CPT2 (Carnitine O-palmitoyltransferase 2, mitochondrial), Homo sapiens [P23786] (entries 1 to 234 of 936)

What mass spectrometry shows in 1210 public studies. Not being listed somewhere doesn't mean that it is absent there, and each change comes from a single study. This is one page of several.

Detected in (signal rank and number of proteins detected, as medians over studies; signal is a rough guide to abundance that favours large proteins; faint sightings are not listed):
- LGG275 astrocytoma cells: #92 of 5300 (1 study)
- mammary xenograft tumor (Homo sapiens with Mus musculus): #190 of 8100 (1 study)
- kidney tubulointerstitium: #220 of 6800 (1 study)
- adipocytes: #200 of 3700 (2 studies, 45 to 340)
- intestinal organoid monolayers (Homo sapiens with microbial community): #280 of 6300 (1 study)
- kidney cortex: #280 of 4600 (2 studies, 270 to 290)
- Huh7 cells (Homo sapiens with MERS coronavirus): #360 of 6900 (1 study)
- right atrium: #360 of 5200 (2 studies, 310 to 400)
- K029A cells: #400 of 6600 (1 study)
- hepatocytes: #300 of 3500 (7 studies, 200 to 500)
- cervical squamous cell carcinoma cells: #400 of 6300 (1 study)
- liver spheroids: #310 of 3700 (2 studies, 230 to 380)
- occipital artery: #340 of 4200 (1 study)
- retinal pigment epithelium: #440 of 7100 (1 study)
- jejunal enterocytes: #420 of 6200 (1 study)
- KKU-100 cells: #60 of 130 (1 study)
- THP-1 macrophages (Homo sapiens with Vaccinia virus): #460 of 7200 (1 study)
- N/TERT-1 keratinocytes: #460 of 6900 (1 study)
- left atrium: #400 of 5300 (1 study)
- right ventricle myocardium: #290 of 2600 (1 study)
- liver: #390 of 4700 (21 studies, middle half 330 to 480)
- midbrain organoids: #480 of 6300 (1 study)
- GSC456 glioblastoma stem cells: #510 of 7000 (1 study)
- ovarian clear cell carcinoma cells: #500 of 6100 (1 study)
- hepatocyte spheroids: #370 of 3200 (3 studies, 300 to 490)
- sperm: #390 of 3300 (8 studies, middle half 320 to 520)
- kidney tubules: #480 of 5000 (1 study)
- acute myeloid leukemia cells: #460 of 4300 (1 study)
- heart left ventricle: #390 of 3100 (5 studies, 190 to 920)
- stem cell-derived cardiomyocyte aggregates: #450 of 4000 (1 study)
- NCI-H660 cells: #700 of 9500 (1 study)
- temporal artery: #480 of 4200 (1 study)
- differentiated neural progenitor cells: #570 of 5900 (1 study)
- primary hepatocytes: #520 of 4900 (3 studies, 490 to 610)
- HBLAK cells: #370 of 2400 (1 study)
- OCI-Ly1 cells: #690 of 7900 (1 study)
- prostate cancer organoids: #660 of 7100 (1 study)
- pancreas: #530 of 4500 (5 studies, 460 to 2100)
- Huh7 cells (Homo sapiens with SARS coronavirus): #640 of 6500 (1 study)
- left atrial appendage: #380 of 2200 (1 study)
- left ventricle: #580 of 5000 (5 studies, 250 to 700)
- iPSC-derived retinal pigment epithelium: #720 of 7600 (1 study)
- prostate cancer cells: #700 of 7100 (3 studies, 320 to 1700)
- craniopharyngioma: #500 of 3600 (1 study)
- placental villi (Homo sapiens with Zika virus): #480 of 3200 (1 study)
- MCF7 and T47D cells: #730 of 7400 (1 study)
- left ventricle myocardium: #440 of 2700 (2 studies, 350 to 540)
- pleura: #640 of 5500 (1 study)
- iPSC-derived neural cells: #780 of 8300 (1 study)
- prostate tumor orthograft (Homo sapiens with Mus musculus): #470 of 3000 (1 study)
- ileum: #520 of 3500 (1 study)
- metastatic tumor: #400 of 2100 (1 study)
- 293T cells: #760 of 7600 (1 study)
- bone marrow plasma cells: #630 of 4900 (2 studies, 410 to 850)
- proximal tubular epithelial cells: #720 of 6400 (1 study)
- 293T cells (Homo sapiens with Severe acute respiratory syndrome coronavirus 2): #790 of 7600 (1 study)
- colon goblet cells: #750 of 6800 (1 study)
- VCaP cells: #730 of 6300 (2 studies, 690 to 780)
- intestinal epithelial cell monolayers: #690 of 5500 (1 study)
- 2-cell embryo: #730 of 6100 (1 study)
- colon mucosa: #570 of 3700 (4 studies, 450 to 640)
- LNCaP AI cells: #770 of 6700 (1 study)
- RMG-1 cells: #480 of 2500 (1 study)
- metastatic pancreatic ductal adenocarcinoma tumor: #800 of 7000 (1 study)
- valve interstitial cells: #840 of 7600 (1 study)
- placental villi: #550 of 3200 (1 study)
- kidney: #540 of 3000 (9 studies, middle half 360 to 780)
- NCI-H929 cells: #920 of 8500 (1 study)
- THP-1 cells (Homo sapiens with Mycobacterium marinum): #550 of 3100 (1 study)
- differentiated neurons: #570 of 3200 (1 study)
- GP2d cells: #800 of 6200 (1 study)
- enteroids: #820 of 6300 (1 study)
- urothelial tumor cells: #630 of 3700 (1 study)
- germinal vesicle oocytes: #810 of 6000 (1 study)
- SaOS-2 cells: #870 of 7000 (1 study)
- LNCaP cells: #730 of 5000 (8 studies, middle half 400 to 780)
- HepaRG cells: #490 of 2200 (3 studies, 330 to 630)
- iPSC-derived cardiomyocytes: #810 of 6000 (7 studies, 710 to 2200)
- peripheral blood leukemia cells: #800 of 5600 (3 studies, 700 to 1100)
- interventricular septum: #790 of 5400 (1 study)
- pancreatic neuroendocrine neoplasm: #900 of 7000 (1 study)
- UPMM2 cells: #590 of 3000 (1 study)
- UPMM3 cells: #610 of 3200 (1 study)
- induced hepatocytes: #830 of 5900 (1 study)
- jejunal mucosa: #880 of 6400 (1 study)
- JJN-3 cells: #1000 of 8400 (1 study)
- LS1034 cells: #980 of 7900 (1 study)
- THP-1 macrophages: #760 of 4800 (9 studies, middle half 550 to 1000)
- microglia: #940 of 7200 (1 study)
- peripheral blood AML blasts: #830 of 5500 (1 study)
- SET-2 cells: #860 of 5900 (1 study)
- SU.86.86 cells: #1000 of 7900 (1 study)
- testis: #700 of 3900 (2 studies, 350 to 1100)
- cultured adipocytes: #880 of 6000 (1 study)
- THP-1 cells (Homo sapiens with Semliki Forest virus): #800 of 4900 (1 study)
- lymphoblastoid cells: #690 of 3600 (2 studies, 600 to 790)
- soleus muscle: #790 of 4700 (2 studies, 580 to 1000)
- NCI-H292 cells: #530 of 2000 (1 study)
- chorionic villi: #400 of 1100 (2 studies, 310 to 480)
- ileal surface epithelium: #390 of 1100 (1 study)
- iPSC-derived microglia: #830 of 4800 (4 studies, 750 to 940)
- colon: #800 of 4400 (7 studies, 620 to 1500)
- Hep3B2.1-7 cells: #980 of 6600 (1 study)
- iPSC-derived cardiac cells: #1000 of 6800 (1 study)
- urothelial tumoroids: #750 of 3800 (1 study)
- MDA-MB-468 cells: #910 of 5600 (5 studies, 830 to 1100)
- AML blasts: #930 of 5800 (2 studies, 860 to 1000)
- Huh7 cells (Homo sapiens with Severe acute respiratory syndrome coronavirus 2): #940 of 5900 (2 studies, 390 to 1500)
- heart: #730 of 3500 (4 studies, 680 to 1200)
- cortical organoids: #870 of 4900 (4 studies, 740 to 2200)
- bile duct: #860 of 4600 (1 study)
- ovarian carcinoma: #840 of 4400 (1 study)
- monocyte-derived macrophages: #790 of 3900 (10 studies, middle half 580 to 1100)
- skeletal muscle fibers: #590 of 2200 (7 studies, 440 to 930)
- ovarian tumor: #1100 of 7300 (3 studies, 900 to 2200)
- cultured breast cell line: #1100 of 6900 (1 study)
- myocardium: #680 of 2800 (1 study)
- embryoid bodies: #1100 of 7200 (1 study)
- CD34+ hematopoietic stem/progenitor cells: #1100 of 7000 (1 study)
- iPSC-derived macrophages: #860 of 4500 (4 studies, 500 to 1400)
- muscle-tendon tissue: #710 of 3000 (1 study)
- myospheres: #640 of 2500 (1 study)
- type 1 skeletal muscle fibers: #560 of 1900 (1 study)
- 1411H cells: #590 of 2100 (1 study)
- SNU-C5 cells (Homo sapiens with Escherichia coli): #1200 of 9100 (1 study)
- KM12C cells: #1100 of 6800 (1 study)
- synovial membrane: #1100 of 7000 (1 study)
- U1 cells (Homo sapiens with Human immunodeficiency virus 1): #1100 of 6400 (1 study)
- iPSC-derived cardioids: #900 of 4600 (1 study)
- 22Rv1 cells: #960 of 5100 (8 studies, middle half 820 to 1600)
- SNU-C5 cells: #1200 of 8000 (1 study)
- SW1463 cells: #1200 of 8600 (1 study)
- OVSAHO cells: #950 of 5000 (1 study)
- Expi293F cells: #790 of 3400 (1 study)
- peripheral blood leukocytes: #870 of 4100 (1 study)
- CHLA-266 cells: #720 of 2700 (1 study)
- AML cells: #1100 of 5800 (4 studies, 1000 to 1600)
- transplanted colon organoids: #950 of 4700 (1 study)
- Ishikawa cells: #1000 of 5400 (2 studies, 760 to 1300)
- RC-K8 cells: #1200 of 7800 (1 study)
- iPSC-derived neuronal cells: #1200 of 7600 (1 study)
- patient-derived tumoroids: #1200 of 6600 (1 study)
- gastric cancer cell lines: #1200 of 7500 (1 study)
- tumor-associated macrophages: #970 of 4700 (2 studies, 700 to 1200)
- PSN1 cells: #1300 of 8900 (1 study)
- pericytes: #1100 of 6500 (1 study)
- TT cells: #1300 of 8100 (1 study)
- D283 Med cells: #1400 of 9600 (1 study)
- esophagus: #970 of 4600 (4 studies, 770 to 1600)
- adrenal gland: #1100 of 6300 (3 studies, 770 to 1600)
- LS180 cells: #1500 of 11000 (1 study)
- MCF7-TR cells: #800 of 3100 (1 study)
- THP-1 cells: #960 of 4400 (19 studies, middle half 710 to 1400)
- macrophages: #870 of 3600 (2 studies, 840 to 900)
- COR-L24 cells: #1300 of 8500 (1 study)
- lung adenocarcinoma cells: #1200 of 7100 (2 studies, 910 to 1600)
- BT-549 cells: #1200 of 7000 (3 studies, 1000 to 2200)
- sputum: #760 of 2600 (1 study)
- VM-Cub-1 cells: #730 of 2400 (1 study)
- colon organoids: #1100 of 5400 (2 studies, 610 to 1600)
- pancreatic duct-like organoids: #1100 of 5200 (2 studies, 960 to 1200)
- DKFZ-BT66 cells: #1100 of 5700 (1 study)
- KURAMOCHI cells: #1100 of 5100 (1 study)
- KBM-7 cells: #1300 of 7500 (1 study)
- C3A cells: #890 of 3400 (1 study)
- entorhinal cortex: #1100 of 4800 (1 study)
- prefrontal cortex: #1400 of 8500 (1 study)
- iPSC-derived neural stem cells (Homo sapiens with Zika virus): #600 of 1500 (1 study)
- RCC4 cells: #1200 of 6300 (1 study)
- placenta barrier model: #1300 of 7000 (1 study)
- granulosa cells: #980 of 4000 (4 studies, 610 to 1900)
- hepatic stellate cells: #1200 of 6400 (1 study)
- blood outgrowth endothelial cells: #1400 of 8300 (1 study)
- BPH1 cells: #620 of 1600 (1 study)
- RH36 cells: #1000 of 4300 (1 study)
- KM12SM cells: #1300 of 6700 (1 study)
- endometrium: #980 of 4000 (1 study)
- type 2 skeletal muscle fibers: #680 of 1900 (1 study)
- OVCAR-3 cells: #1400 of 7300 (3 studies, 1300 to 3100)
- SK-MEL-28 cells: #1300 of 7000 (2 studies, 1100 to 1500)
- TEX cells: #1300 of 6800 (1 study)
- glioblastoma cells: #1300 of 6400 (5 studies, 810 to 3500)
- RT-112 cells: #810 of 2600 (1 study)
- nasal epithelium ALI culture: #1100 of 4300 (1 study)
- MKL-1 cells (Homo sapiens with Merkel cell polyomavirus): #1000 of 3900 (1 study)
- cancer cell lines: #1300 of 6900 (2 studies, 1200 to 1500)
- OCI-AML3 cells: #1100 of 4300 (3 studies, 1000 to 1800)
- glioblastoma primary cells: #910 of 3200 (1 study)
- ML-2 cells: #1200 of 5800 (1 study)
- WaGa cells (Homo sapiens with Merkel cell polyomavirus): #1100 of 4200 (1 study)
- HepAD38 cells: #1100 of 4400 (1 study)
- stem cell-derived islets: #1100 of 4700 (1 study)
- nasal epithelium ALI culture (Homo sapiens with Severe acute respiratory syndrome coronavirus 2): #1100 of 4300 (1 study)
- stem cell-derived cerebral organoids: #1200 of 5600 (1 study)
- ascending colon: #780 of 2300 (1 study)
- prostate: #840 of 2500 (3 studies, 500 to 1200)
- liver endothelial cells: #1500 of 8400 (1 study)
- kidney tubular epithelial cells: #1600 of 9200 (1 study)
- adrenal medulla: #820 of 2400 (1 study)
- cultured cancer cells: #1500 of 8300 (1 study)
- Mast97 cells: #1600 of 8700 (1 study)
- B cells: #1200 of 4900 (2 studies, 860 to 1500)
- liver microtissues: #610 of 1300 (1 study)
- pancreatic tumor epithelium: #950 of 3200 (1 study)
- NUGC-4 cells: #820 of 2300 (1 study)
- ME-1 cells: #1300 of 5800 (1 study)
- skin-derived mast cells: #1100 of 4100 (1 study)
- mobilized peripheral blood CD34+ cells: #1600 of 8300 (1 study)
- NALM-6 cells: #1500 of 8100 (1 study)
- leukemic stem/progenitor cells: #1500 of 7800 (1 study)
- CD34+ bone marrow cells: #1100 of 4100 (1 study)
- cardiac organoids: #1200 of 5200 (2 studies, 1200 to 1300)
- placenta: #690 of 1600 (3 studies, 660 to 770)
- breast: #1300 of 5900 (3 studies, 960 to 3200)
- UPMD2 cells: #980 of 3200 (1 study)
- iPSC-derived astrocytes (Homo sapiens with JC polyomavirus): #1500 of 7600 (1 study)
- cerebral organoids: #1400 of 6100 (7 studies, 840 to 2800)
- exocrine pancreas parenchyma: #870 of 2500 (1 study)
- embryonic stem cells: #1500 of 7100 (6 studies, 930 to 2500)
- astrocytes: #1300 of 5600 (1 study)
- SK-N-BE(2) cells: #1400 of 6600 (2 studies, 1400 to 1500)
- MEL202 R625G-DEG cells: #1600 of 7900 (1 study)
- pheochromocytoma cells: #1100 of 3600 (1 study)
- brown adipocytes: #970 of 3100 (1 study)
- NIH:OVCAR-3 cells: #1200 of 4900 (1 study)
- lung tumor: #1200 of 4700 (5 studies, 840 to 1700)
- HFFF2 cells (Homo sapiens with Human betaherpesvirus 5): #1500 of 6800 (1 study)
- Kasumi-1 cells: #1200 of 4500 (3 studies, 970 to 1800)
- OMM2.3 cells: #1000 of 3300 (1 study)
- skeletal muscle: #820 of 2100 (16 studies, middle half 670 to 990)
- KCNR cells: #1700 of 8700 (1 study)
- organotypic epidermis: #1500 of 6700 (1 study)
- honeycomb cyst airway: #1100 of 3500 (1 study)
- NCI-H1568 cells: #1500 of 7200 (1 study)